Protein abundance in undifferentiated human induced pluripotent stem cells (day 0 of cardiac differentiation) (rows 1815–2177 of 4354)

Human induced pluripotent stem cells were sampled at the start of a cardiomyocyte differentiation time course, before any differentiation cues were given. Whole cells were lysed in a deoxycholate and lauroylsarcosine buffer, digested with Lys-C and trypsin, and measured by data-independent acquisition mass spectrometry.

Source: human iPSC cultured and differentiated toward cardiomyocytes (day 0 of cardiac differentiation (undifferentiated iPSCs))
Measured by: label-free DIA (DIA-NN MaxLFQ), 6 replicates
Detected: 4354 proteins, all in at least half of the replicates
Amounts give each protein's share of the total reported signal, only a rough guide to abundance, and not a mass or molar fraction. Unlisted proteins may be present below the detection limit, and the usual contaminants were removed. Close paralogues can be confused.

AASDHPPT: 68 ppm; CHAF1B: 68 ppm; RAB1B: 68 ppm; ISOC2: 68 ppm, found in 5 of 6; RAB3B: 68 ppm; PMM2: 68 ppm; LARP1B/LARP1: 68 ppm; HINT1: 68 ppm, found in 4 of 6; CRTAP: 68 ppm; ARL8A/ARL8B: 68 ppm; GLMN: 67 ppm; NME4: 67 ppm; PDCD4: 67 ppm; NDUFV1: 67 ppm; PDXK: 67 ppm; SMARCA1: 67 ppm; BYSL: 67 ppm; RBBP5: 67 ppm; AGO2: 67 ppm; ATP1A2: 67 ppm; DUSP23: 67 ppm; SEC24D: 66 ppm; CSK: 66 ppm; AAGAB: 66 ppm; MPDU1: 66 ppm; WDHD1: 66 ppm; PITHD1: 66 ppm; MVD: 66 ppm; EXOSC10: 66 ppm.
AP3M1: 66 ppm; CNOT9: 66 ppm; PIH1D1: 66 ppm; MFSD10: 66 ppm; CWC27: 66 ppm; CGNL1: 66 ppm; SNX27: 66 ppm; SPTLC1: 66 ppm; WDR82: 66 ppm; ACOT9: 65 ppm; PTCD3: 65 ppm; MRPL21: 65 ppm; CASP6: 65 ppm; PUM3: 65 ppm; MRPS7: 65 ppm; NUP210: 65 ppm; SARS2: 65 ppm; CCAR1: 65 ppm; SMPDL3B: 65 ppm; PRPF3: 65 ppm; POLR2A: 65 ppm; AGFG1: 65 ppm; KRR1: 65 ppm; GPX4: 65 ppm; MRPL39: 65 ppm; GINS2: 65 ppm; TEX10: 65 ppm; DNAAF5: 65 ppm; TMEM43: 65 ppm.
MRPL45: 65 ppm; NOL11: 64 ppm; ELP3: 64 ppm; THOC2: 64 ppm; TP53I3: 64 ppm; RPL19: 64 ppm; SLC6A6: 64 ppm, found in 5 of 6; GADD45GIP1: 64 ppm; LANCL1: 64 ppm; LIN7C: 64 ppm; NELFB: 64 ppm; NIBAN2: 64 ppm; WDFY1: 64 ppm; DHX30: 64 ppm; VPS25: 64 ppm; AP1M2: 63 ppm; LSS: 63 ppm; NLE1: 63 ppm; CHERP: 63 ppm; AARSD1: 63 ppm; U2SURP: 63 ppm; RPS5: 63 ppm; LSM14B: 63 ppm; CLPX: 63 ppm; NUDT4: 63 ppm; MLLT11: 63 ppm; SCRN1: 63 ppm; NELFA: 63 ppm; RBM4B/RBM4: 63 ppm.
MMUT: 63 ppm; CHMP5: 63 ppm; PMPCA: 63 ppm; ASS1: 63 ppm; NOP16: 63 ppm; PDCD2L: 62 ppm; SMARCD1: 62 ppm; MAN2A1: 62 ppm; REEP5: 62 ppm; HIBCH: 62 ppm; POLD1: 62 ppm; HYPK: 62 ppm; GNPNAT1: 62 ppm; NDUFB9: 62 ppm; ARID1A: 62 ppm; LRBA: 62 ppm; AGPS: 62 ppm; ZMYM2: 62 ppm; FNBP1L: 62 ppm; MRPL3: 62 ppm; PTGR1: 61 ppm; TMX2: 61 ppm; DNAJC9: 61 ppm; SDCBP: 61 ppm; ELAC2: 61 ppm; MRPL15: 61 ppm; DDX10: 61 ppm; KIF22: 61 ppm; SMAD2: 60 ppm.
FAH: 60 ppm; WDR3: 60 ppm; EIF1AD: 60 ppm; PIR: 60 ppm; GCA: 60 ppm; CBL: 60 ppm; UCHL5: 60 ppm; NCK1: 60 ppm, found in 5 of 6; TM9SF4: 60 ppm; ERO1A: 60 ppm; MRPL22: 60 ppm; CNP: 60 ppm; ASPSCR1: 60 ppm; PDLIM5: 60 ppm; RBM10: 60 ppm; PPP2R5D: 60 ppm; MRPL4: 60 ppm; MMP14: 60 ppm; LRPAP1: 60 ppm; RCOR2: 59 ppm; RBM17: 59 ppm, found in 5 of 6; UBAP2: 59 ppm; ZNF532: 59 ppm; DIMT1: 59 ppm; GINS4: 59 ppm; TM9SF3: 59 ppm; STAG1: 59 ppm; ATP6V1F: 59 ppm; ERLIN1: 59 ppm.
SRP19: 59 ppm; MICAL1: 59 ppm; TPD52: 59 ppm; TRIP13: 59 ppm; LIN28B: 59 ppm; RCL1: 59 ppm; UTP15: 59 ppm; YY1: 58 ppm; CUL4A: 58 ppm; PEF1: 58 ppm; HECTD1: 58 ppm; WDR75: 58 ppm; HEBP1: 58 ppm; GOLT1B: 58 ppm; CHAMP1: 58 ppm; ARHGEF7: 58 ppm; PIGU: 58 ppm; ILK: 58 ppm; SPINT1: 58 ppm; ACADVL: 58 ppm; OSBP: 58 ppm; UBR5: 58 ppm; CGN: 58 ppm; NT5DC2: 58 ppm; SLC7A1: 58 ppm; DHX29: 58 ppm; FSTL1: 58 ppm; ALDH16A1: 58 ppm; SYNGR2: 57 ppm, found in 4 of 6.
ZIC2: 57 ppm; DDAH1: 57 ppm; HPF1: 57 ppm; CNOT3: 57 ppm; PGM3: 57 ppm; BEND3: 57 ppm; IRF3: 57 ppm; NAA35: 57 ppm; AP2S1: 57 ppm; NCSTN: 57 ppm; MRPS26: 57 ppm; PCYT1A/PCYT1B: 57 ppm; NRBP1: 57 ppm; GEMIN5: 57 ppm; COL1A1: 56 ppm; EPHA1: 56 ppm; PTPN1: 56 ppm; DCAF13: 56 ppm; ADD3: 56 ppm; YLPM1: 56 ppm; ATL2: 56 ppm; HLA-A: 56 ppm; SMAP: 56 ppm; YKT6: 56 ppm; SUCLA2: 56 ppm; UCK2: 56 ppm; TLE1/TLE3: 56 ppm; UBE2A: 56 ppm; YTHDC1: 56 ppm.
SYNGR1: 56 ppm; MYO1C: 56 ppm; ZFR: 56 ppm; UBQLN2: 56 ppm; SCYL2: 56 ppm; TPP1: 56 ppm, found in 5 of 6; COL4A2: 56 ppm; CDK2: 56 ppm; NUFIP2: 55 ppm; CTSZ: 55 ppm; POLR1C: 55 ppm; ZMYND8: 55 ppm; NAA25: 55 ppm; SORD: 55 ppm; IGF2R: 55 ppm; FLII: 55 ppm; GIPC1: 55 ppm; MRPL38: 55 ppm; PTGES2: 55 ppm; GORASP2: 55 ppm; NT5C: 55 ppm; TSNAX: 55 ppm; ALDH6A1: 55 ppm; CDC73: 55 ppm; BRD4: 55 ppm; UBXN4: 55 ppm; NAPG: 55 ppm; KIFBP: 55 ppm; RFC3: 55 ppm.
IARS2: 55 ppm; RAD50: 55 ppm; GNA11/GNAQ: 55 ppm; CDCA8: 55 ppm; SPRYD4: 54 ppm; IQGAP2: 54 ppm; OSTF1: 54 ppm; MCMBP: 54 ppm; ATAD1: 54 ppm; TRIP12: 54 ppm; MOV10: 54 ppm; MRPL23: 54 ppm; SAP18: 54 ppm; TBL1XR1: 54 ppm; TMEM128: 54 ppm; SUPT6H: 54 ppm; RABL6: 54 ppm; DDX52: 54 ppm; DECR1: 54 ppm; KNOP1: 54 ppm; UTP14A: 54 ppm; AP1S2: 54 ppm; PRP4K: 54 ppm; MTX2: 54 ppm; CNN1: 54 ppm; DNAJB5: 53 ppm; BMS1: 53 ppm; DFFA: 53 ppm; CYFIP1: 53 ppm.
ATXN2: 53 ppm; DARS2: 53 ppm; BST2: 53 ppm, found in 4 of 6; MRPL49: 53 ppm; ZCCHC3: 53 ppm; AP1M1: 53 ppm; FRG1: 53 ppm, found in 5 of 6; CHD1L: 53 ppm; ARL6IP4: 53 ppm; SNX12: 53 ppm; MRPS31: 53 ppm; UQCRQ: 53 ppm, found in 5 of 6; VAT1L: 53 ppm; MTX1: 53 ppm; HIBADH: 53 ppm; UBA5: 53 ppm; MRPS22: 53 ppm; THOC6: 53 ppm; NDUFB3: 53 ppm; SAMHD1: 53 ppm; AIP: 53 ppm; CIAO2B: 53 ppm; ARHGAP17: 53 ppm; FAM50A: 52 ppm; GTF2F1: 52 ppm; HMOX2: 52 ppm; GTF3C2: 52 ppm; CCNK: 52 ppm; LCP1: 52 ppm.
LDAH: 52 ppm; MRPL41: 52 ppm; THOC1: 52 ppm; NXF1: 52 ppm; NIPSNAP2: 52 ppm; PNPT1: 52 ppm; PTPN23: 52 ppm; MGME1: 52 ppm; PDCL3: 52 ppm; UTP4: 52 ppm; ERCC6L: 52 ppm; ATG4B: 52 ppm; SMNDC1: 52 ppm, found in 5 of 6; ZC3H4: 52 ppm; NOL6: 52 ppm; EXOSC6: 52 ppm; ACY1: 52 ppm; SLC4A7: 51 ppm; PDS5A: 51 ppm; APLP2: 51 ppm; TPM2: 51 ppm; ATP13A1: 51 ppm; MRE11: 51 ppm; HNRNPLL: 51 ppm; TBCE: 51 ppm; EFL1: 51 ppm; MRPL20: 51 ppm; DYNLT1: 51 ppm; GIGYF2: 51 ppm.
MRFAP1: 51 ppm; PRKCI: 51 ppm; DHPS: 51 ppm; HMGA2: 51 ppm, found in 4 of 6; TATDN1: 51 ppm; NOP9: 51 ppm; CDH3: 51 ppm; THOC3: 51 ppm; SLC25A22: 51 ppm; RTCA: 51 ppm; NDUFA12: 50 ppm; ERGIC1: 50 ppm; UNC45A: 50 ppm; EHD4: 50 ppm; ITM2C: 50 ppm; DMAC1: 50 ppm, found in 5 of 6; ATP6AP1: 50 ppm; SRSF4: 50 ppm; DNAJC11: 50 ppm; RPRD1B: 50 ppm; CISD1: 50 ppm; ATP6AP2: 50 ppm; JMJD1C: 50 ppm; ATP6V1H: 50 ppm; ANK3: 50 ppm; UBL7: 50 ppm; GPAA1: 50 ppm; ITGA6: 50 ppm; AAMP: 50 ppm.
PWP1: 50 ppm; NDUFA3: 50 ppm; PRRC2A: 50 ppm; NDUFS6: 50 ppm; PLOD1: 49 ppm; COPS7B: 49 ppm; IFT27: 49 ppm; ISG15: 49 ppm, found in 5 of 6; BAG2: 49 ppm; CTBP1: 49 ppm; USP28: 49 ppm; TPX2: 49 ppm; LSM1: 49 ppm; DDX56: 49 ppm; LRRFIP1: 49 ppm.